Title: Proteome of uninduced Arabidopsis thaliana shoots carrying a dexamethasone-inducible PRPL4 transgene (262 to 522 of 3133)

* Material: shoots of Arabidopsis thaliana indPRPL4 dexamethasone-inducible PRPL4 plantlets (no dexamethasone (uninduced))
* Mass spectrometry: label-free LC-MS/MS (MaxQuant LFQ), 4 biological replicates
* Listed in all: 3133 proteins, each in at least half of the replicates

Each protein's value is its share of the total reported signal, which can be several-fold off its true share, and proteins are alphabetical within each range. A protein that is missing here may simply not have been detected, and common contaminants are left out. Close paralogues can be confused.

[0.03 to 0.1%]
{"gene name": "AAE3", "description": "Oxalate--CoA ligase"}
{"gene name": "ABCG36", "description": "ABC transporter G family member 36"}
{"gene name": "ACLB-1", "description": "ATP-citrate synthase beta chain protein 1"}
{"gene name": "ACO3", "description": "Aconitate hydratase 3, mitochondrial"}
{"gene name": "ACR11", "description": "ACT domain-containing protein ACR11"}
{"gene name": "ADG2", "description": "Glucose-1-phosphate adenylyltransferase large subunit 1, chloroplastic"}
{"gene name": "AED3", "description": "Aspartyl protease AED3"}
{"gene name": "AKR2A", "description": "Ankyrin repeat domain-containing protein 2A"}
{"gene name": "ALAAT1", "description": "Alanine aminotransferase 1, mitochondrial"}
{"gene name": "ALATS", "description": "Alanine--tRNA ligase"}
{"gene name": "ALDH10A8", "description": "Aminoaldehyde dehydrogenase ALDH10A8, chloroplastic"}
{"gene name": "ANN1", "description": "Annexin D1"}
{"gene name": "AOR", "description": "NADPH-dependent alkenal/one oxidoreductase, chloroplastic"}
{"gene name": "APM1", "description": "Aminopeptidase M1"}
{"gene name": "APS1", "description": "Glucose-1-phosphate adenylyltransferase small subunit, chloroplastic"}
{"gene name": "APXS", "description": "L-ascorbate peroxidase S, chloroplastic/mitochondrial"}
{"gene name": "APXT", "description": "L-ascorbate peroxidase T, chloroplastic"}
{"gene name": "ASP1", "description": "Aspartate aminotransferase, mitochondrial"}
{"gene name": "At1g03680", "description": "Thioredoxin M1, chloroplastic"}
{"gene name": "At1g09310", "description": "Protein of unknown function, DUF538"}
{"gene name": "At1g09620", "description": "Leucine--tRNA ligase, cytoplasmic"}
{"gene name": "At1g09640", "description": "Probable elongation factor 1-gamma 1"}
{"gene name": "At1g14810", "description": "semialdehyde dehydrogenase family protein"}
{"gene name": "At1g29670", "description": "GDSL esterase/lipase At1g29670"}
{"gene name": "At1g29880", "description": "Glycine--tRNA ligase, mitochondrial 1"}
{"gene name": "At1g52740/H2AV/At2g38810/…", "description": "Probable histone H2A variant 3"}
{"gene name": "At1g54780", "description": "UPF0603 protein At1g54780, chloroplastic"}
{"gene name": "At1g56190", "description": "Phosphoglycerate kinase 2, chloroplastic"}
{"gene name": "At1g70730", "description": "Probable phosphoglucomutase, cytoplasmic 2"}
{"gene name": "AT1G70770.2", "description": "Protein of unknown function DUF2359, transmembrane"}
{"gene name": "At1g71500", "description": "Rieske (2Fe-2S) domain-containing protein"}
{"gene name": "At1g78830", "description": "EP1-like glycoprotein 2"}
{"gene name": "At2g20420", "description": "Succinate--CoA ligase [ADP-forming] subunit beta, mitochondrial"}
{"gene name": "At2g21390", "description": "Coatomer subunit alpha-2"}
{"gene name": "At2g32240", "description": "FUNCTIONS IN: molecular_function unknown"}
{"gene name": "At2g45180", "description": "Bifunctional inhibitor/lipid-transfer protein/seed storage 2S albumin superfamily protein"}
{"gene name": "At3g15360", "description": "Thioredoxin M4, chloroplastic"}
{"gene name": "At3g26450", "description": "Polyketide cyclase/dehydrase and lipid transport superfamily protein"}
{"gene name": "At3g47070", "description": "LOCATED IN: thylakoid, chloroplast thylakoid membrane, chloroplast, chloroplast envelope"}
{"gene name": "AT3G52990", "description": "Pyruvate kinase family protein"}
{"gene name": "AT3G53750.1", "description": "actin 3"}
{"gene name": "At3g54400", "description": "Eukaryotic aspartyl protease family protein"}
{"gene name": "At3g55410", "description": "2-oxoglutarate dehydrogenase, E1 component"}
{"gene name": "At3g62120", "description": "Proline--tRNA ligase, cytoplasmic"}
{"gene name": "At4g02530", "description": "Thylakoid lumenal 16.5 kDa protein, chloroplastic"}
{"gene name": "At4g31490", "description": "Coatomer subunit beta-2"}
{"gene name": "At4g34450", "description": "Coatomer subunit gamma"}
{"gene name": "At5g02240", "description": "Uncharacterized protein At5g02240"}
{"gene name": "AT5G11200", "description": "DEAD/DEAH box RNA helicase family protein"}
{"gene name": "AT5G17170.1", "description": "rubredoxin family protein"}
{"gene name": "At5g19510", "description": "Elongation factor 1-beta 2"}
{"gene name": "AT5G19780.1", "description": "tubulin alpha-5"}
{"gene name": "AT5G19820.1", "description": "ARM repeat superfamily protein"}
{"gene name": "At5g27470", "description": "Serine--tRNA ligase, cytoplasmic"}
{"gene name": "AT5G38660", "description": "acclimation of photosynthesis to environment"}
{"gene name": "At5g40450", "description": "unknown protein"}
{"gene name": "At5g47190", "description": "Large ribosomal subunit protein bL19cy"}
{"gene name": "At5g58330", "description": "Malate dehydrogenase [NADP], chloroplastic"}
{"gene name": "At5g59910/At2g28720", "description": "Histone H2B.11"}
{"gene name": "ATJ3", "description": "Chaperone protein dnaJ 3"}
{"gene name": "AXS1", "description": "UDP-D-apiose/UDP-D-xylose synthase 1"}
{"gene name": "BCA4", "description": "Beta carbonic anhydrase 4"}
{"gene name": "CAC3", "description": "Acetyl-coenzyme A carboxylase carboxyl transferase subunit alpha, chloroplastic"}
{"gene name": "CARB", "description": "Carbamoyl phosphate synthase arginine-specific large chain, chloroplastic"}
{"gene name": "CBBY", "description": "CBBY-like protein"}
{"gene name": "CCT3", "description": "T-complex protein 1 subunit gamma"}
{"gene name": "CCT8", "description": "T-complex protein 1 subunit theta"}
{"gene name": "CHLH", "description": "Magnesium-chelatase subunit ChlH, chloroplastic"}
{"gene name": "CHLM", "description": "Magnesium protoporphyrin IX methyltransferase, chloroplastic"}
{"gene name": "COR47", "description": "Dehydrin COR47"}
{"gene name": "CPN60", "description": "Chaperonin CPN60, mitochondrial"}
{"gene name": "CPX1", "description": "Coproporphyrinogen-III oxidase 1, chloroplastic"}
{"gene name": "CURT1B", "description": "Protein CURVATURE THYLAKOID 1B, chloroplastic"}
{"gene name": "CYFBP", "description": "Fructose-1,6-bisphosphatase, cytosolic"}
{"gene name": "CYP18-3", "description": "Peptidyl-prolyl cis-trans isomerase CYP18-3"}
{"gene name": "CYP18-4", "description": "Peptidyl-prolyl cis-trans isomerase CYP18-4"}
{"gene name": "CYP38", "description": "Peptidyl-prolyl cis-trans isomerase CYP38, chloroplastic"}
{"gene name": "CYSC1", "description": "Bifunctional L-3-cyanoalanine synthase/cysteine synthase C1, mitochondrial"}
{"gene name": "DAP", "description": "LL-diaminopimelate aminotransferase, chloroplastic"}
{"gene name": "DGR2", "description": "Protein DUF642 L-GALACTONO-1,4-LACTONE-RESPONSIVE GENE 2"}
{"gene name": "DHAD", "description": "Dihydroxy-acid dehydratase, chloroplastic"}
{"gene name": "DHAR1", "description": "Glutathione S-transferase DHAR1, mitochondrial"}
{"gene name": "DHAR3", "description": "Glutathione S-transferase DHAR3, chloroplastic"}
{"gene name": "DIM", "description": "Delta(24)-sterol reductase"}
{"gene name": "DIT1", "description": "Dicarboxylate transporter 1, chloroplastic"}
{"gene name": "DPE2", "description": "4-alpha-glucanotransferase DPE2"}
{"gene name": "DTC", "description": "Mitochondrial dicarboxylate/tricarboxylate transporter DTC"}
{"gene name": "DXR", "description": "1-deoxy-D-xylulose 5-phosphate reductoisomerase, chloroplastic"}
{"gene name": "EBP1", "description": "ERBB-3 BINDING PROTEIN 1"}
{"gene name": "EMB2360", "description": "Glutathione reductase, chloroplastic"}
{"gene name": "FAB2", "description": "Stearoyl-[acyl-carrier-protein] 9-desaturase 7, chloroplastic"}
{"gene name": "FBA3", "description": "Fructose-bisphosphate aldolase 3, chloroplastic"}
{"gene name": "FBA5", "description": "Fructose-bisphosphate aldolase 5, cytosolic"}
{"gene name": "FDH1", "description": "Formate dehydrogenase, chloroplastic/mitochondrial"}
{"gene name": "FFC", "description": "Signal recognition particle subunit SRP54, chloroplastic"}
{"gene name": "GAD2", "description": "Glutamate decarboxylase 2"}
{"gene name": "GDI2", "description": "Guanosine nucleotide diphosphate dissociation inhibitor 2"}
{"gene name": "GDPDL1", "description": "Glycerophosphodiester phosphodiesterase GDPDL1"}
{"gene name": "GEP", "description": "Probable glutamyl endopeptidase, chloroplastic"}
{"gene name": "GLDP2", "description": "Glycine dehydrogenase (decarboxylating) 2, mitochondrial"}
{"gene name": "GLL23", "description": "Inactive GDSL esterase/lipase-like protein 23"}
{"gene name": "GLN1-2", "description": "Glutamine synthetase cytosolic isozyme 1-2"}
{"gene name": "GLN1-3", "description": "Glutamine synthetase cytosolic isozyme 1-3"}
{"gene name": "GLT1", "description": "Glutamate synthase 1 [NADH], chloroplastic"}
{"gene name": "GLX1", "description": "Lactoylglutathione lyase GLX1"}
{"gene name": "GLYK", "description": "D-glycerate 3-kinase, chloroplastic"}
{"gene name": "GLYR1", "description": "Glyoxylate/succinic semialdehyde reductase 1"}
{"gene name": "GRF10", "description": "14-3-3-like protein GF14 epsilon"}
{"gene name": "GRF2", "description": "14-3-3-like protein GF14 omega"}
{"gene name": "GRF3", "description": "14-3-3-like protein GF14 psi"}
{"gene name": "GRF5", "description": "14-3-3-like protein GF14 upsilon"}
{"gene name": "GRF9", "description": "14-3-3-like protein GF14 mu"}
{"gene name": "GSH1", "description": "Glutamate--cysteine ligase, chloroplastic"}
{"gene name": "GSTF10", "description": "Glutathione S-transferase F10"}
{"gene name": "GSTF6", "description": "Glutathione S-transferase F6"}
{"gene name": "GSTF8", "description": "Glutathione S-transferase F8, chloroplastic"}
{"gene name": "HCF136", "description": "Photosystem II stability/assembly factor HCF136, chloroplastic"}
{"gene name": "HCF244", "description": "Protein HIGH CHLOROPHYLL FLUORESCENCE PHENOTYPE 244, chloroplastic"}
{"gene name": "HEMB1", "description": "Delta-aminolevulinic acid dehydratase 1, chloroplastic"}
{"gene name": "HOL1", "description": "Thiocyanate methyltransferase 1"}
{"gene name": "HSP70-14", "description": "Heat shock 70 kDa protein 14"}
{"gene name": "HSP70-3", "description": "Heat shock 70 kDa protein 3"}
{"gene name": "HSP70-7", "description": "Heat shock 70 kDa protein 7, chloroplastic"}
{"gene name": "HSP70-9", "description": "Heat shock 70 kDa protein 9, mitochondrial"}
{"gene name": "HTR4/At1g75600", "description": "Histone H3.3"}
{"gene name": "IIL1", "description": "3-isopropylmalate dehydratase large subunit, chloroplastic"}
{"gene name": "IMPA2", "description": "Importin subunit alpha-2"}
{"gene name": "ISPG", "description": "4-hydroxy-3-methylbut-2-en-1-yl diphosphate synthase (ferredoxin), chloroplastic"}
{"gene name": "KAS1", "description": "3-oxoacyl-[acyl-carrier-protein] synthase I, chloroplastic"}
{"gene name": "LPD2", "description": "Dihydrolipoyl dehydrogenase 2, chloroplastic"}
{"gene name": "LTA2", "description": "Dihydrolipoyllysine-residue acetyltransferase component 4 of pyruvate dehydrogenase complex, chloroplastic"}
{"gene name": "LTP1", "description": "Non-specific lipid-transfer protein 1"}
{"gene name": "MET1", "description": "Protein MET1, chloroplastic"}
{"gene name": "MOD1", "description": "Enoyl-[acyl-carrier-protein] reductase [NADH], chloroplastic"}
{"gene name": "MPPalpha1", "description": "Probable mitochondrial-processing peptidase subunit alpha-1, mitochondrial"}
{"gene name": "MPPbeta", "description": "Probable mitochondrial-processing peptidase subunit beta, mitochondrial"}
{"gene name": "MPT3", "description": "Mitochondrial phosphate carrier protein 3, mitochondrial"}
{"gene name": "MS2", "description": "5-methyltetrahydropteroyltriglutamate--homocysteine methyltransferase 2"}
{"gene name": "MSD1", "description": "Superoxide dismutase [Mn] 1, mitochondrial"}
{"gene name": "NADP-ME2", "description": "NADP-dependent malic enzyme 2"}
{"gene name": "NDPK3/NDK4", "description": "Nucleoside diphosphate kinase III, chloroplastic/mitochondrial"}
{"gene name": "NMT2", "description": "Phosphoethanolamine N-methyltransferase 2"}
{"gene name": "OMT1", "description": "Flavone 3'-O-methyltransferase 1"}
{"gene name": "OOP", "description": "Organellar oligopeptidase A, chloroplastic/mitochondrial"}
{"gene name": "PAP6", "description": "Plastid-lipid-associated protein 6, chloroplastic"}
{"gene name": "PDH-E1 ALPHA", "description": "Pyruvate dehydrogenase E1 component subunit alpha-3, chloroplastic"}
{"gene name": "PDIL2-1", "description": "Protein disulfide-isomerase like 2-1"}
{"gene name": "PDX11", "description": "Pyridoxal 5'-phosphate synthase subunit PDX1.1"}
{"gene name": "PED1", "description": "3-ketoacyl-CoA thiolase 2, peroxisomal"}
{"gene name": "PER12", "description": "Peroxidase 12"}
{"gene name": "petD", "description": "Cytochrome b6-f complex subunit 4"}
{"gene name": "PGDH1", "description": "D-3-phosphoglycerate dehydrogenase 1, chloroplastic"}
{"gene name": "PGM1", "description": "2,3-bisphosphoglycerate-independent phosphoglycerate mutase 1"}
{"gene name": "PGMP", "description": "Phosphoglucomutase, chloroplastic"}
{"gene name": "PHS1", "description": "Alpha-glucan phosphorylase 1"}
{"gene name": "PIP1-3", "description": "Aquaporin PIP1-3"}
{"gene name": "PIP2-1", "description": "Aquaporin PIP2-1"}
{"gene name": "PKP2", "description": "Plastidial pyruvate kinase 2"}
{"gene name": "PME3", "description": "Pectinesterase/pectinesterase inhibitor 3"}
{"gene name": "PORC", "description": "Protochlorophyllide reductase C, chloroplastic"}
{"gene name": "PPA6", "description": "Soluble inorganic pyrophosphatase 6, chloroplastic"}
{"gene name": "PPC1", "description": "Phosphoenolpyruvate carboxylase 1"}
{"gene name": "PRXIIE", "description": "Peroxiredoxin-2E, chloroplastic"}
{"gene name": "PSAG", "description": "Photosystem I reaction center subunit V, chloroplastic"}
{"gene name": "PSAH1/PSAH2", "description": "Photosystem I reaction center subunit VI-1, chloroplastic"}
{"gene name": "PSB27-1", "description": "Photosystem II repair protein PSB27-H1, chloroplastic"}
{"gene name": "PSBR", "description": "Photosystem II 10 kDa polypeptide, chloroplastic"}
{"gene name": "PSRP2", "description": "Small ribosomal subunit protein cS22"}
{"gene name": "PURA", "description": "Adenylosuccinate synthetase, chloroplastic"}
{"gene name": "RABD2B", "description": "Ras-related protein RABD2b"}
{"gene name": "RBG7", "description": "Glycine-rich RNA-binding protein 7"}
{"gene name": "REC1", "description": "Protein REDUCED CHLOROPLAST COVERAGE 1"}
{"gene name": "RGGC", "description": "RGG repeats nuclear RNA binding protein C"}
{"gene name": "RH3", "description": "DEAD-box ATP-dependent RNA helicase 3, chloroplastic"}
{"gene name": "RHM1", "description": "Trifunctional UDP-glucose 4,6-dehydratase/UDP-4-keto-6-deoxy-D-glucose 3,5-epimerase/UDP-4-keto-L-rhamnose-reductase RHM1"}
{"gene name": "RIDA", "description": "Reactive Intermediate Deaminase A, chloroplastic"}
{"gene name": "RPE", "description": "Ribulose-5-phosphate-3-epimerase, chloroplastic"}
{"gene name": "RPL10AB", "description": "Large ribosomal subunit protein uL1y"}
{"gene name": "RPL11", "description": "Large ribosomal subunit protein uL11c"}
{"gene name": "RPL11B/RPL11A", "description": "Large ribosomal subunit protein uL5y/uL5x/uL5w"}
{"gene name": "RPL13", "description": "Large ribosomal subunit protein uL13c"}
{"gene name": "RPL13AB", "description": "Large ribosomal subunit protein uL13y"}
{"gene name": "rpl14", "description": "Large ribosomal subunit protein uL14c"}
{"gene name": "RPL14B", "description": "Large ribosomal subunit protein eL14y"}
{"gene name": "RPL15", "description": "Large ribosomal subunit protein uL15c"}
{"gene name": "rpl16", "description": "Large ribosomal subunit protein uL16c"}
{"gene name": "RPL17B", "description": "Large ribosomal subunit protein uL22y"}
{"gene name": "RPL18", "description": "Large ribosomal subunit protein uL18c"}
{"gene name": "RPL18AB", "description": "Large ribosomal subunit protein eL20y"}
{"gene name": "RPL19A", "description": "Large ribosomal subunit protein eL19x"}
{"gene name": "RPL21", "description": "Large ribosomal subunit protein bL21c"}
{"gene name": "RPL21E/RPL21A", "description": "Large ribosomal subunit protein eL21x/eL21w"}
{"gene name": "RPL22B", "description": "Large ribosomal subunit protein eL22z"}
{"gene name": "RPL23A", "description": "Large ribosomal subunit protein uL14x/uL14z/uL14y"}
{"gene name": "RPL24", "description": "Large ribosomal subunit protein uL24c"}
{"gene name": "RPL26A", "description": "Large ribosomal subunit protein uL24z"}
{"gene name": "RPL27", "description": "Large ribosomal subunit protein bL27c"}
{"gene name": "RPL27B", "description": "Large ribosomal subunit protein eL27y"}
{"gene name": "RPL30C/RPL30A", "description": "Large ribosomal subunit protein eL30x"}
{"gene name": "RPL31", "description": "Large ribosomal subunit protein bL31c"}
{"gene name": "RPL32A", "description": "Large ribosomal subunit protein eL32z"}
{"gene name": "RPL34A", "description": "Large ribosomal subunit protein eL34z"}
{"gene name": "RPL35A/RPL35C", "description": "Large ribosomal subunit protein uL29z"}
{"gene name": "RPL4", "description": "Large ribosomal subunit protein uL4c"}
{"gene name": "RPL4D", "description": "Large ribosomal subunit protein uL4y"}
{"gene name": "RPL6A", "description": "Large ribosomal subunit protein eL6z"}
{"gene name": "RPL7C", "description": "Large ribosomal subunit protein uL30x"}
{"gene name": "RPL9", "description": "Large ribosomal subunit protein bL9c"}
{"gene name": "RPN1A", "description": "26S proteasome non-ATPase regulatory subunit 2 homolog A"}
{"gene name": "RPP2A", "description": "Large ribosomal subunit protein P2z"}
{"gene name": "RPS10A", "description": "Small ribosomal subunit protein eS10z"}
{"gene name": "RPS10B", "description": "Small ribosomal subunit protein eS10y"}
{"gene name": "RPS12C", "description": "Small ribosomal subunit protein eS12y"}
{"gene name": "RPS13", "description": "Small ribosomal subunit protein uS13c"}
{"gene name": "RPS15A", "description": "Small ribosomal subunit protein uS19u"}
{"gene name": "RPS15AA", "description": "Small ribosomal subunit protein uS8z/uS8w"}
{"gene name": "RPS17", "description": "Small ribosomal subunit protein uS17c"}
{"gene name": "RPS17B/RPS17A", "description": "Small ribosomal subunit protein eS17y"}
{"gene name": "RPS20", "description": "Small ribosomal subunit protein bS20c"}
{"gene name": "RPS24A", "description": "Small ribosomal subunit protein eS24z"}
{"gene name": "RPS25E/RPS25A", "description": "Small ribosomal subunit protein eS25w"}
{"gene name": "RPS26C", "description": "Small ribosomal subunit protein eS26x"}
{"gene name": "RPS27AC/RPS27AB/RPS27AA", "description": "Ubiquitin-ribosomal protein eS31x fusion protein"}
{"gene name": "RPS2B/RPS2A", "description": "Small ribosomal subunit protein uS5y/uS5u/uS5v"}
{"gene name": "RPS3AA", "description": "Small ribosomal subunit protein eS1z"}
{"gene name": "RPS3B", "description": "Small ribosomal subunit protein uS3y"}
{"gene name": "rps4", "description": "Small ribosomal subunit protein uS4c"}
{"gene name": "rps5", "description": "Small ribosomal subunit protein uS5c"}
{"gene name": "rps7-A", "description": "Small ribosomal subunit protein uS7cz/uS7cy"}
{"gene name": "RPS7C", "description": "Small ribosomal subunit protein eS7x"}
{"gene name": "rps8", "description": "Small ribosomal subunit protein uS8c"}
{"gene name": "RPS9", "description": "Small ribosomal subunit protein uS9c"}
{"gene name": "SAHH2", "description": "Adenosylhomocysteinase 2"}
{"gene name": "SAM2", "description": "S-adenosylmethionine synthase 2"}
{"gene name": "SAR1B", "description": "Small COPII coat GTPase SAR1B"}
{"gene name": "SBP2", "description": "Selenium-binding protein 2"}
{"gene name": "STR9", "description": "Rhodanese-like domain-containing protein 9, chloroplastic"}
{"gene name": "THF1", "description": "Protein THYLAKOID FORMATION 1, chloroplastic"}
{"gene name": "THFS", "description": "Formate--tetrahydrofolate ligase"}
{"gene name": "THI1", "description": "Thiamine thiazole synthase, chloroplastic"}
{"gene name": "TIC62", "description": "Protein TIC 62, chloroplastic"}
{"gene name": "TIF3A1", "description": "Eukaryotic translation initiation factor 3 subunit A"}
{"gene name": "TIF3E1", "description": "Eukaryotic translation initiation factor 3 subunit E"}
{"gene name": "TIG", "description": "Trigger factor-like protein TIG, Chloroplastic"}
{"gene name": "TOC159", "description": "Translocase of chloroplast 159, chloroplastic"}
{"gene name": "TOC75-3", "description": "Protein TOC75-3, chloroplastic"}
{"gene name": "TS1", "description": "Threonine synthase 1, chloroplastic"}
{"gene name": "TSN1", "description": "Ribonuclease TUDOR 1"}
{"gene name": "TUBB6", "description": "Tubulin beta-6 chain"}
{"gene name": "TUBB7", "description": "Tubulin beta-7 chain"}
{"gene name": "UBA1", "description": "Ubiquitin-activating enzyme E1 1"}
{"gene name": "UGD2", "description": "UDP-glucose 6-dehydrogenase 2"}
{"gene name": "VDAC1", "description": "Mitochondrial outer membrane protein porin 1"}
{"gene name": "VDAC3", "description": "Mitochondrial outer membrane protein porin 3"}
{"gene name": "VHA-a3", "description": "V-type proton ATPase subunit a3"}
{"gene name": "VHA-C", "description": "V-type proton ATPase subunit C"}
{"gene name": "VHA-H", "description": "V-type proton ATPase subunit H"}
{"gene name": "VTE3", "description": "2-methyl-6-phytyl-1,4-hydroquinone methyltransferase, chloroplastic"}
{"gene name": "XTH4", "description": "Xyloglucan endotransglucosylase/hydrolase protein 4"}
{"gene name": "XYL1", "description": "Alpha-xylosidase 1"}
{"gene name": "YchF1", "description": "Obg-like ATPase 1"}